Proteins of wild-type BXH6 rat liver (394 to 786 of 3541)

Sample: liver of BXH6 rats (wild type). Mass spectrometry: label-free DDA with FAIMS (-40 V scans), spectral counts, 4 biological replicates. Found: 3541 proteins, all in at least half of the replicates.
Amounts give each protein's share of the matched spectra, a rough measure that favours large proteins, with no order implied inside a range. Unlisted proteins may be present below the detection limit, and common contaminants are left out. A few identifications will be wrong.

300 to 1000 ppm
gene name,accession,protein
A0A0G2K1F2,A0A0G2K1F2,acetyl-CoA carboxylase
A0A8I6AWM3,A0A8I6AWM3,Spectrin beta chain
A1cf,Q923K9,APOBEC1 complementation factor
Aacs,Q9JMI1,Acetoacetyl-CoA synthetase
Aadat,Q64602,"Kynurenine/alpha-aminoadipate aminotransferase, mitochondrial"
Abca6,M0R890,ATP binding cassette subfamily A member 6
Abca8a,D3ZCF8,"ATP-binding cassette, subfamily A (ABC1), member 8a"
Abcb11,O70127,Bile salt export pump
Abcd3,P16970,ATP-binding cassette sub-family D member 3
Acaa1a,P21775,"3-ketoacyl-CoA thiolase A, peroxisomal"
Acadm,P08503,"Medium-chain specific acyl-CoA dehydrogenase, mitochondrial"
Acadsb,P70584,"Short/branched chain specific acyl-CoA dehydrogenase, mitochondrial"
Acsf3,D3ZUX7,Acyl-CoA synthetase family member 3
Acsm2,O70490,"Acyl-coenzyme A synthetase ACSM2, mitochondrial"
Acsm3,Q6SKG1,"Acyl-coenzyme A synthetase ACSM3, mitochondrial"
Acss2,A0A8I6GJ11,Propionate--CoA ligase
Actn1,Q9Z1P2,Alpha-actinin-1
Actr3,Q4V7C7,Actin-related protein 3
Acy1a,Q6AYS7,Aminoacylase-1A
Adh4,Q64563,All-trans-retinol dehydrogenase [NAD(+)] ADH4
Afg3l2,F1LN92,AFG3 like matrix AAA peptidase subunit 2
Afmid,M0RC77,Kynurenine formamidase
Agxt,P09139,Alanine--glyoxylate aminotransferase
Ahnak,A0ABK0LFP9,AHNAK nucleoprotein
Ak4,Q9WUS0,"Adenylate kinase 4, mitochondrial"
Akr1a1,P51635,Aldo-keto reductase family 1 member A1
Akr1c12,A0A8I6AWI6,"Aldo-keto reductase family 1, member C13"
Akr7a2,Q8CG45,Aflatoxin B1 aldehyde reductase member 2
Alcam,O35112,CD166 antigen
Aldh3a2,P30839,Aldehyde dehydrogenase family 3 member A2
Aldh5a1,P51650,"Succinate-semialdehyde dehydrogenase, mitochondrial"
Aldoa,P05065,Fructose-bisphosphate aldolase A
Amdhd1,A0ABK0L4K3,Probable imidazolonepropionase
Amt,Q5XI85,Aminomethyltransferase
Anpep,P15684,Aminopeptidase N
Anxa1,P07150,Annexin A1
Anxa2,Q07936,Annexin A2
Anxa3,P14669,Annexin A3
Anxa4,P55260,Annexin A4
Anxa5,P14668,Annexin A5
Aox3,Q5QE80,Aldehyde oxidase 3
Ap1b1,P52303,AP-1 complex subunit beta-1
Ap3d1,F7F0K5,AP-3 complex subunit delta-1
Apeh,P13676,Acylamino-acid-releasing enzyme
Apoe,P02650,Apolipoprotein E
Apool,A6IV95,MICOS complex subunit
Arpc2,P85970,Actin-related protein 2/3 complex subunit 2
Atad3a,Q3KRE0,ATPase family AAA domain-containing protein 3A
Atp11c,D3ZFC5,Phospholipid-transporting ATPase
Atp5mf,D3ZAF6,"ATP synthase F(0) complex subunit f, mitochondrial"
Atp5po,Q06647,"ATP synthase peripheral stalk subunit OSCP, mitochondrial"
Atp6v1a,A0A1W2Q641,V-type proton ATPase catalytic subunit A
Bbox1,Q9QZU7,Gamma-butyrobetaine dioxygenase
Bcap31,A0A0G2JXK2,B-cell receptor-associated protein
Blvrb,A0A8I5ZUN1,Flavin reductase (NADPH)
Bphl,F7FBS0,Biphenyl hydrolase like
C4h2orf81,A0ABK0LN67,Dynactin subunit 1
C9,Q62930,Complement component C9
Cad,A0A8I5ZMM2,Multifunctional protein CAD
Cald1,Q62736,Non-muscle caldesmon
Capn2,Q07009,Calpain-2 catalytic subunit
Capzb,Q5XI32,F-actin-capping protein subunit beta
Cars1,A6HYC6,"Cysteine--tRNA ligase, cytoplasmic"
Cast,P27321,Calpastatin
Ccdc93,Q5BJT7,Coiled-coil domain-containing protein 93
Cd163,A0A0G2JVY2,Scavenger receptor cysteine-rich type 1 protein M130
Ces2a,Q8K3R0,Pyrethroid hydrolase Ces2a
Cisd1,B0K020,CDGSH iron-sulfur domain-containing protein 1
Clic4,Q9Z0W7,Chloride intracellular channel protein 4
Cmpk1,Q4KM73,UMP-CMP kinase
Cndp2,Q6Q0N1,Cytosolic non-specific dipeptidase
Col14a1,A6HRH1,Collagen alpha-1(XIV) chain
Col1a1,P02454,Collagen alpha-1(I) chain
Col6a2,A6JKC0,Collagen alpha-2(VI) chain
Copb1,P23514,Coatomer subunit beta
Coq8a,Q5BJQ0,"Atypical kinase COQ8A, mitochondrial"
Coro7,O35828,Coronin-7
Cox4i1,P10888,"Cytochrome c oxidase subunit 4 isoform 1, mitochondrial"
Cpt2,P18886,"Carnitine O-palmitoyltransferase 2, mitochondrial"
Csde1,P18395,Cold shock domain-containing protein E1
Csk,P32577,Tyrosine-protein kinase CSK
Ctsa,A6JXC2,Carboxypeptidase
Cul3,B5DF89,Cullin-3
Cyp2c11,P08683,Cytochrome P450 2C11
Cyp2d3,P12938,Cytochrome P450 2D3
Cyp4a2,P20816,Cytochrome P450 4A2
Cyp4f1,P33274,Cytochrome P450 4F1
Cyp51a1,Q64654,Lanosterol 14-alpha demethylase
Dbt,F7EMY8,Dihydrolipoamide acetyltransferase component of pyruvate dehydrogenase complex
Ddah1,O08557,"N(G),N(G)-dimethylarginine dimethylaminohydrolase 1"
Ddb1,Q9ESW0,DNA damage-binding protein 1
Ddx17,A6HSS3,RNA helicase
Ddx39b,Q63413,Spliceosome RNA helicase Ddx39b
Dera,F1M1H0,deoxyribose-phosphate aldolase
Dhrs1,F7F1T8,Dehydrogenase/reductase SDR family member 1
Dhtkd1,Q4KLP0,2-oxoadipate dehydrogenase complex component E1
Dhx15,D3ZD97,RNA helicase
Dlat,P08461,"Dihydrolipoyllysine-residue acetyltransferase component of pyruvate dehydrogenase complex, mitochondrial"
Dld,Q6P6R2,"Dihydrolipoyl dehydrogenase, mitochondrial"
Dnpep,A6JW17,Aspartyl aminopeptidase
Dpp3,O55096,Dipeptidyl peptidase 3
Drg1,Q5I0F0,Developmentally-regulated GTP-binding protein 1
Dstn,Q7M0E3,Destrin
Ech1,Q62651,"Delta(3,5)-Delta(2,4)-dienoyl-CoA isomerase, mitochondrial"
Eci1,P23965,"Enoyl-CoA delta isomerase 1, mitochondrial"
Eci2,Q5XIC0,Enoyl-CoA delta isomerase 2
Eea1,A0A8I6AIN6,Early endosome antigen 1
Eif2s1,P68101,Eukaryotic translation initiation factor 2 subunit 1
Eif3b,Q4G061,Eukaryotic translation initiation factor 3 subunit B
Eif3c,B5DFC8,Eukaryotic translation initiation factor 3 subunit C
Eif3e,Q641X8,Eukaryotic translation initiation factor 3 subunit E
Eif3l,A0A8I5ZLD0,Eukaryotic translation initiation factor 3 subunit L
Eif4g2,A0ABZ3NNC4,Eukaryotic translation initiation factor 4 gamma 2
Eif5b,B2GUV7,Eukaryotic translation initiation factor 5B
Emilin1,A0A8I6AGS7,Elastin microfibril interfacer 1
Enpep,P50123,Glutamyl aminopeptidase
Enpp1,Q924C3,Ectonucleotide pyrophosphatase/phosphodiesterase family member 1
ENSRNOG00000065743,A0A8I6G9Q8,unspecific monooxygenase
Entpd5,Q6P6S9,Ectonucleoside triphosphate diphosphohydrolase 5
Epb41,A6ISR5,Protein 4.1
Ephx2,P80299,Bifunctional epoxide hydrolase 2
Erlin2,B5DEH2,Erlin-2
Esyt1,Q9Z1X1,Extended synaptotagmin-1
Etf1,Q5U2Q7,Eukaryotic peptide chain release factor subunit 1
F2,P18292,Prothrombin
Faah,P97612,Fatty-acid amide hydrolase 1
Fam120a,D4AB03,Family with sequence similarity 120 member A
Farsa,Q505J8,Phenylalanine--tRNA ligase alpha subunit
Fdxr,P56522,"NADPH:adrenodoxin oxidoreductase, mitochondrial"
Fga,P06399,Fibrinogen alpha chain
Fgb,P14480,Fibrinogen beta chain
Fgg,P02680,Fibrinogen gamma chain
Fkbp8,Q3B7U9,Peptidyl-prolyl cis-trans isomerase FKBP8
Flot2,Q9Z2S9,Flotillin-2
Fmo3,Q9EQ76,Flavin-containing monooxygenase 3
Fmo5,Q8K4C0,Flavin-containing monooxygenase 5
Fth1-ps5,A0A8I5ZU81,Ferritin
Fyco1,D3Z9D2,FYVE and coiled-coil domain-containing protein 1
Gak,P97874,Cyclin-G-associated kinase
Galk1,A0A8I6ARU6,Galactokinase
Gars1,Q5I0G4,Glycine--tRNA ligase
Gart,A6JLG8,Trifunctional purine biosynthetic protein adenosine-3
Gbf1,F1M8X9,Golgi brefeldin A resistant guanine nucleotide exchange factor 1
Gc,P04276,Vitamin D-binding protein
Gclc,P19468,Glutamate--cysteine ligase catalytic subunit
Gdi1,P50398,Rab GDP dissociation inhibitor alpha
Gfpt1,P82808,Glutamine--fructose-6-phosphate aminotransferase [isomerizing] 1
Gk,Q63060,Glycerol kinase
Glg1,Q62638,Golgi apparatus protein 1
Gls2,P28492,"Glutaminase liver isoform, mitochondrial"
Glyat,Q5PQT3,Glycine N-acyltransferase
Glyatl1,B1H250,Glycine N-acyltransferase-like protein
Golga2,Q62839,Golgin subfamily A member 2
Golgb1,G3V6A8,Golgin B1
Got1,P13221,"Aspartate aminotransferase, cytoplasmic"
Gphn,Q03555,Gephyrin
Gpi,Q6P6V0,Glucose-6-phosphate isomerase
Gpt,P25409,Alanine aminotransferase 1
Gpx1,P04041,Glutathione peroxidase 1
Grhpr,A0A8J8XIM5,Glyoxylate reductase/hydroxypyruvate reductase
Gss,P46413,Glutathione synthetase
Gstt3,A0A8I6GKZ0,glutathione transferase
H6pd,A6IUC4,GDH/6PGL endoplasmic bifunctional protein
Haao,P46953,"3-hydroxyanthranilate 3,4-dioxygenase"
Hacl1,Q8CHM7,2-hydroxyacyl-CoA lyase 1
Hao2,Q07523,2-Hydroxyacid oxidase 2
Herc4,Q5PQN1,Probable E3 ubiquitin-protein ligase HERC4
Hibch,Q5XIE6,"3-hydroxyisobutyryl-CoA hydrolase, mitochondrial"
Hmgb1,P63159,High mobility group protein B1
Hnrnpa1,P04256,Heterogeneous nuclear ribonucleoprotein A1
Hnrnpk,P61980,Heterogeneous nuclear ribonucleoprotein K
Hnrnpl,F1LQ48,Heterogeneous nuclear ribonucleoprotein L
Hnrnpr,Q566E4,Heterogeneous nuclear ribonucleoprotein Q
Hnrnpu,Q6IMY8,Heterogeneous nuclear ribonucleoprotein U
Hoga1,A6JHA2,"4-hydroxy-2-oxoglutarate aldolase, mitochondrial"
Hp,P06866,Haptoglobin
Hprt1,P27605,Hypoxanthine-guanine phosphoribosyltransferase
Hpx,P20059,Hemopexin
Hsdl2,Q4V8F9,Hydroxysteroid dehydrogenase-like protein 2
Huwe1,P51593,E3 ubiquitin-protein ligase HUWE1
Iars1,F1LS86,"Isoleucine--tRNA ligase, cytoplasmic"
Iars2,A0A0G2K261,"Isoleucine--tRNA ligase, mitochondrial"
Ide,P35559,Insulin-degrading enzyme
Ikbkap,A6KDR4,Elongator complex protein 1
Inhca,A0ABK0LXQ3,Inhibitor of carbonic anhydrase
Ipo5,A0ABK0LAL4,Importin 5
Itga5,A0A8I6A7G7,Integrin subunit alpha 5
Itgb1,P49134,Integrin beta-1
Itgb3,Q8R2H2,Integrin beta-3
Itih4,F7EYF5,"Inter alpha-trypsin inhibitor, heavy chain 4"
Itsn1,Q9WVE9,Intersectin-1
Khk,Q02974,Ketohexokinase
Khsrp,Q99PF5,Far upstream element-binding protein 2
Kif5b,Q2PQA9,Kinesin-1 heavy chain
Kmo,O88867,Kynurenine 3-monooxygenase
Kpnb1,P52296,Importin subunit beta-1
Ktn1,A0A8I6A4W2,Kinectin 1
Kyat1,Q08415,Kynurenine--oxoglutarate transaminase 1
Kyat3,Q58FK9,Kynurenine--oxoglutarate transaminase 3
Kynu,P70712,Kynureninase
L2hgdh,D3ZVS2,"L-2-hydroxyglutarate dehydrogenase, mitochondrial"
Lactb,D3ZFJ6,"Serine beta-lactamase-like protein LACTB, mitochondrial"
Lars1,Q5PPJ6,"Leucine--tRNA ligase, cytoplasmic"
Lasp1,Q99MZ8,LIM and SH3 domain protein 1
Lcp1,A0A8I6G984,Lymphocyte cytosolic protein 1
Lman1,Q62902,Protein ERGIC-53
Lmnb1,P70615,Lamin-B1
LOC367586,Q5M7V3,LOC367586 protein
Lrba,A0A0G2JYR4,Lipopolysaccharide-responsive and beige-like anchor protein
Man2a1,P28494,Alpha-mannosidase 2
Man2c1,P21139,Alpha-mannosidase 2C1
Manf,P0C5H9,Mesencephalic astrocyte-derived neurotrophic factor
Map4,Q5M7W5,Microtubule-associated protein 4
Mars1,D3Z941,"Methionine--tRNA ligase, cytoplasmic"
Mccc1,Q5I0C3,"Methylcrotonoyl-CoA carboxylase subunit alpha, mitochondrial"
Me1,P13697,NADP-dependent malic enzyme
Mia2,A0A8I5ZSK4,Melanoma inhibitory activity protein 2
Mlycd,Q920F5,"Malonyl-CoA decarboxylase, mitochondrial"
Mmut,D3ZKG1,"Methylmalonyl-CoA mutase, mitochondrial"
Mtdh,Q9Z1W6,Protein LYRIC
Mug1,Q03626,Murinoglobulin-1
Myo1d,Q63357,Unconventional myosin-Id
Napa,P54921,Alpha-soluble NSF attachment protein
Nars1,F1LPV0,"Asparagine--tRNA ligase, cytoplasmic"
Nbas,F1M0U5,NBAS subunit of NRZ tethering complex
Nckap1,P55161,Nck-associated protein 1
Ncl,P13383,Nucleolin
Ndrg2,Q8VBU2,Protein NDRG2
Ndufa10,Q561S0,"NADH dehydrogenase [ubiquinone] 1 alpha subcomplex subunit 10, mitochondrial"
Ndufa9,Q5BK63,"NADH dehydrogenase [ubiquinone] 1 alpha subcomplex subunit 9, mitochondrial"
Ndufb7,D3ZLT1,NADH dehydrogenase [ubiquinone] 1 beta subcomplex subunit 7
Ndufs2,Q641Y2,"NADH dehydrogenase [ubiquinone] iron-sulfur protein 2, mitochondrial"
Ndufs3,D3ZG43,"NADH dehydrogenase [ubiquinone] iron-sulfur protein 3, mitochondrial"
Nfs1,Q99P39,Cysteine desulfurase
Nln,P42676,"Neurolysin, mitochondrial"
Nlrx1,Q5FVQ8,NLR family member X1
Nme1,Q05982,Nucleoside diphosphate kinase A
Nomo1,D3ZSA9,Nodal modulator 1
Nono,Q5FVM4,Non-POU domain-containing octamer-binding protein
Nop56,F7FCF9,Nucleolar protein 56
Npepps,F1M9V7,Aminopeptidase
Nsf,Q9QUL6,Vesicle-fusing ATPase
Nudc,Q63525,Nuclear migration protein nudC
Numa1,F1LW91,Nuclear mitotic apparatus protein 1
Nup93,Q66HC5,Nuclear pore complex protein Nup93
Nxpe4,Q5XI89,NXPE family member 4
Ola1,A0JPJ7,Obg-like ATPase 1
P08932,P08932,T-kininogen 2
P11517,P11517,Hemoglobin subunit beta-2
Pa2g4,Q6AYD3,Proliferation-associated protein 2G4
Paics,P51583,Bifunctional phosphoribosylaminoimidazole carboxylase/phosphoribosylaminoimidazole succinocarboxamide synthetase
Pak2,Q64303,Serine/threonine-protein kinase PAK 2
Pals2,B5DFE0,"Protein associated with LIN7 2, MAGUK p55 family member"
Parp14,F1LZ05,Poly [ADP-ribose] polymerase
Pars2,Q5M7W7,"Probable proline--tRNA ligase, mitochondrial"
Pdhb,P49432,"Pyruvate dehydrogenase E1 component subunit beta, mitochondrial"
Pdia5,Q5I0H9,Protein disulfide-isomerase A5
Pdia6,Q63081,Protein disulfide-isomerase A6
Pex1,D3ZZB2,Peroxisomal ATPase PEX1
Pfkfb1,P07953,"6-phosphofructo-2-kinase/fructose-2,6-bisphosphatase 1"
Pgam1,P25113,Phosphoglycerate mutase 1
Phb1,P67779,Prohibitin 1
Phb2,Q5XIH7,Prohibitin-2
Pigr,P15083,Polymeric immunoglobulin receptor
Pitrm1,A0A0G2K6D5,"Presequence protease, mitochondrial"
Pklr,P12928,Pyruvate kinase PKLR
Plaa,P54319,Phospholipase A-2-activating protein
Plxnb2,A6K7K6,Plexin-B2
Pm20d1,A6IC31,N-fatty-acyl-amino acid synthase/hydrolase PM20D1
Pmpcb,Q03346,Mitochondrial-processing peptidase subunit beta
Pnpt1,G3V6G7,"Polyribonucleotide nucleotidyltransferase 1, mitochondrial"
Pon1,P55159,Serum paraoxonase/arylesterase 1
Pon3,Q68FP2,Serum paraoxonase/lactonase 3
Ppa1,Q499R7,inorganic diphosphatase
Ppib,P24368,Peptidyl-prolyl cis-trans isomerase B
Ppid,Q6DGG0,Peptidyl-prolyl cis-trans isomerase D
Ppp1cc,P63088,Serine/threonine-protein phosphatase PP1-gamma catalytic subunit
Ppp6r3,A0ABK0LZ23,"Protein phosphatase 6, regulatory subunit 3"
Prdx6,O35244,Peroxiredoxin-6
Prep,O70196,Prolyl endopeptidase
Prodh,F1MAR6,Proline dehydrogenase
Psma6,P60901,Proteasome subunit alpha type-6
Psmb8,P28064,Proteasome subunit beta type-8
Psmc1,P62193,26S proteasome regulatory subunit 4
Psmc2,Q63347,26S proteasome regulatory subunit 7
Psmc3,Q63569,26S proteasome regulatory subunit 6A
Psmc6,A6KDZ6,26S proteasome regulatory subunit 10B
Psmd1,O88761,26S proteasome non-ATPase regulatory subunit 1
Psmd12,Q5XIC6,26S proteasome non-ATPase regulatory subunit 12
Psmd2,Q4FZT9,26S proteasome non-ATPase regulatory subunit 2
Ptgr1,P97584,Prostaglandin reductase 1
Ptgr3,D4A264,15-oxoprostaglandin 13-reductase
Qars1,Q66H61,Glutamine--tRNA ligase
Rab1b,P10536,Ras-related protein Rab-1B
Rab2a,P05712,Ras-related protein Rab-2A
Rab5c,F7ERX6,small monomeric GTPase
Rabggta,Q08602,Geranylgeranyl transferase type-2 subunit alpha
Rack1,P63245,Small ribosomal subunit protein RACK1
Rai14,Q5U312,Ankycorbin
Rangap1,A0A0G2K5R3,Ran GTPase-activating protein 1
rCG_38845,A6KAA4,NADH dehydrogenase [ubiquinone] 1 alpha subcomplex subunit 13
rCG_42519,A6KSC0,Citrate synthase
rCG_45963,A6ID68,Antithrombin-III
rCG_54248,A6JAP0,Aspartate dehydrogenase domain-containing protein
Rmdn2,Q498D5,Regulator of microtubule dynamics protein 2
Rnpep,O09175,Aminopeptidase B
Rpl10,Q6PDV7,Large ribosomal subunit protein uL16
Rpl3,P21531,Large ribosomal subunit protein uL3
Rpl6,P21533,Large ribosomal subunit protein eL6
Rpl7a,P62425,Large ribosomal subunit protein eL8
Rplp0,P19945,Large ribosomal subunit protein uL10
Rpn1,P07153,Dolichyl-diphosphooligosaccharide--protein glycosyltransferase subunit 1
Rps10,P63326,Small ribosomal subunit protein eS10
Rps11,P62282,Small ribosomal subunit protein uS17
Rps18l2,D3ZAU6,Small ribosomal subunit protein uS13
Rps27a,P62982,Ubiquitin-ribosomal protein eS31 fusion protein
Rps3,P62909,Small ribosomal subunit protein uS3
Rps5,P24050,Small ribosomal subunit protein uS7
Rps6,P62755,Small ribosomal subunit protein eS6
Rps9,P29314,Small ribosomal subunit protein uS4
Ruvbl1,P60123,RuvB-like 1
Sars1,Q6P799,"Serine--tRNA ligase, cytoplasmic"
Scpep1,Q920A6,Retinoid-inducible serine carboxypeptidase
Sdhb,P21913,"Succinate dehydrogenase [ubiquinone] iron-sulfur subunit, mitochondrial"
Sec16a,A0A8I5ZTA3,Protein transport protein sec16
Sec16b,Q75N33,Protein transport protein Sec16B
Sec23a,F7F6X6,Protein transport protein SEC23
Sec23ip,A6IA18,SEC23-interacting protein
Sept9,B2GVB4,Septin-9
Septin11,B3GNI6,Septin-11
Serpina3n,P09006,Serine protease inhibitor A3N
Sf3b1,G3V7T6,Splicing factor 3B subunit 1
Sfpq,A0ABZ3NND6,Splicing factor proline and glutamine rich
Sfxn1,Q63965,Sideroflexin-1
Shmt2,A6HQW0,Serine hydroxymethyltransferase
Slc25a15,A0A0G2K309,Mitochondrial ornithine transporter 1
Slc25a3,P16036,Solute carrier family 25 member 3
Slc27a5,Q9ES38,Long-chain fatty acid transport protein 5
Smc1a,Q9Z1M9,Structural maintenance of chromosomes protein 1A
Snx2,F7ENB2,Sorting nexin-2
Sod1,P07632,Superoxide dismutase [Cu-Zn]
Sqle,P52020,Squalene monooxygenase
Sqor,A0A9K3Y7D1,"Sulfide:quinone oxidoreductase, mitochondrial"
Srp68,A0A8I6G2B2,Signal recognition particle subunit SRP68
Srpra,Q3KRC3,Signal recognition particle receptor subunit alpha
Stard10,Q5BJN1,StAR-related lipid transfer domain containing 10
Stat2,Q5XI26,Signal transducer and activator of transcription
Stat3,P52631,Signal transducer and activator of transcription 3
Stat5b,P52632,Signal transducer and activator of transcription 5B
Stoml2,Q4FZT0,"Stomatin-like protein 2, mitochondrial"
Sucla2,A0A8I6A1U8,Succinate--CoA ligase
Sult1c1,P50237,Sulfotransferase 1C1
Sult2a2,P50235,Sulfotransferase 2A2
Suox,Q07116,"Sulfite oxidase, mitochondrial"
Taldo1,Q9EQS0,Transaldolase
Tdo2,P21643,"Tryptophan 2,3-dioxygenase"
Tecr,Q64232,Very-long-chain enoyl-CoA reductase
Tfrc,Q99376,Transferrin receptor protein 1
Thnsl2,Q5M7T9,Threonine synthase-like 2
Thop1,P24155,Thimet oligopeptidase
Thrap3,Q5M7V8,Thyroid hormone receptor-associated protein 3
Timm44,O35094,Mitochondrial import inner membrane translocase subunit TIM44
Tjp1,A0A0G2K2P5,Tight junction protein ZO-1
Tjp2,A0ABK0LFN1,Tight junction protein 2
Tkt,P50137,Transketolase
Tln2,D3ZA84,Talin 2
Tmt1b,Q562C4,Thiol S-methyltransferase TMT1B
Top1,Q9WUL0,DNA topoisomerase 1
Tpm3,Q63610,Tropomyosin alpha-3 chain
Tpmt,Q9Z0T0,Thiopurine S-methyltransferase
Trim25,Q6P7B3,E3 ubiquitin/ISG15 ligase TRIM25
Trim28,O08629,Transcription intermediary factor 1-beta
Tst,P24329,Thiosulfate sulfurtransferase
Txndc5,A0ABK0M279,protein disulfide-isomerase
Tymp,Q5FVR2,Thymidine phosphorylase
Uba6,A0ABK0LTY5,Ubiquitin-like modifier activating enzyme 6
Ufl1,B2GV24,E3 UFM1-protein ligase 1
Ugdh,O70199,UDP-glucose 6-dehydrogenase
Ugt1a1,Q64550,UDP-glucuronosyltransferase 1A1
Ugt2b,P08541,UDP-glucuronosyltransferase 2B2
Uqcrc2,P32551,"Cytochrome b-c1 complex subunit 2, mitochondrial"
Uso1,P41542,General vesicular transport factor p115
Usp15,Q9R085,Ubiquitin carboxyl-terminal hydrolase 15
Usp47,A0A8I6A571,Ubiquitin carboxyl-terminal hydrolase 47
Usp5,A6ILL7,Ubiquitin carboxyl-terminal hydrolase
Usp7,Q4VSI4,Ubiquitin carboxyl-terminal hydrolase 7
Vat1,Q3MIE4,Synaptic vesicle membrane protein VAT-1 homolog
Vdac3,Q9R1Z0,Non-selective voltage-gated ion channel VDAC3
Vps13a,A0A8I5ZVN0,Vacuolar protein sorting 13 homolog A
Vwa5a,Q75WE7,von Willebrand factor A domain-containing protein 5A
Washc5,A0A8I6AFP0,WASH complex subunit 5
Xpo7,A0A0G2JWA3,Exportin 7
Ywhaq,P68255,14-3-3 protein theta